## XP_005663495.1 (protein S100-A10 isoform X1) in Sus scrofa

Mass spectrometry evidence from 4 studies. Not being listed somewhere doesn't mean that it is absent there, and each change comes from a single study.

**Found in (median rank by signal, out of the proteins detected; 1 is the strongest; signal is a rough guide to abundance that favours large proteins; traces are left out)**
muscle satellite cells | rank 78 of 2700 (1 study)
maxillary alveolar bone | rank 65 of 430 (1 study)
mandibular alveolar bone | rank 74 of 400 (1 study)
skeletal muscle | rank 560 of 2100 (1 study)
skeletal muscle (thigh) | rank 1000 of 1700 (1 study)
heart | rank 1000 of 1700 (1 study)
skeletal muscle (upper arm) | rank 1100 of 1600 (1 study)

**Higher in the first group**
DMD exon 52 deletion vs wild type, younger than 1 week — skeletal muscle of domestic pigs — 3.1× (n=4)